Cytoplasmic polyadenylation element binding protein 2 (Cpeb2) in Rattus norvegicus

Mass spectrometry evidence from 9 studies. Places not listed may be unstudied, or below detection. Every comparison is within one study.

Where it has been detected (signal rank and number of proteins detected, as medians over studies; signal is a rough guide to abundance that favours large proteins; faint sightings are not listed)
- spinal cord [rank 3200 of 6900 (2 studies, 2200 to 4200)]
- heart [rank 3200 of 6700 (1 study)]
- medial prefrontal cortex [rank 2900 of 4500 (1 study)]
- INS-1E cells [rank 4800 of 10000 (1 study)]
- hippocampus [rank 4700 of 8500 (2 studies, 4600 to 4800)]

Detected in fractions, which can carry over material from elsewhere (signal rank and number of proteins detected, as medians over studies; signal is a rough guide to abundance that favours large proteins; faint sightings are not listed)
- INS-1E cells, nucleus [rank 2600 of 9300 (1 study)]

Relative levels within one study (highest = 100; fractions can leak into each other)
- fractions of INS-1E cells: nucleus 100, whole 34, membranes 29, cytoplasm 24

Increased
- 1 day of differentiation vs undifferentiated myoblasts — membrane-enriched fraction of rat L6 myoblast cell line differentiated into myotubes — 1.4× (n=3)
- 3 days of differentiation vs undifferentiated myoblasts — membrane-enriched fraction of rat L6 myoblast cell line differentiated into myotubes — 1.6× (n=3)
- 7-day myotubes vs undifferentiated myoblasts — membrane-enriched fraction of rat L6 myoblast cell line differentiated into myotubes — 1.7× (n=3)
- iE-DAP (24 h) vs untreated — rat alveolar macrophage NR8383 cells — 1.6× (n=4)

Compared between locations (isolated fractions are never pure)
- cytoplasm vs total lysate — Rattus norvegicus INS-1E cells — 1.7× lower (n=3)
- nucleus vs total lysate — Rattus norvegicus INS-1E cells — 2.8× higher (n=3)